Title: B3KNC3 (cDNA FLJ14222 fis, clone NT2RP3003992, highly similar to Nucleolar complex protein 2 homolog), Homo sapiens

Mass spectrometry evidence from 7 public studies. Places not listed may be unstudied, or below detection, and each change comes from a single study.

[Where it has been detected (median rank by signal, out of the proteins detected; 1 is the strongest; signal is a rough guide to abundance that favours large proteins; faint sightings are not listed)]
hTERT-BJ-5ta fibroblasts; #1500 of 2300 (1 study)
coronary artery smooth muscle cells; #2200 of 4000 (1 study)
kidney organoids; #2300 of 4200 (1 study)
craniopharyngioma; #2900 of 5300 (1 study)
gingival fibroblasts (Homo sapiens with Human alphaherpesvirus 1); #3400 of 5200 (1 study)

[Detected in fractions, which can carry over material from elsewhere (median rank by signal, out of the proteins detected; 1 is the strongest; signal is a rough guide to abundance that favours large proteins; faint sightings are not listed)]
naive pluripotent stem cells, chromatin; #590 of 5600 (1 study)

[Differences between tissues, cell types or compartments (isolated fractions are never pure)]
fibroblasts vs embryonic stem cells, in Homo sapiens: 1.8× lower (n=3)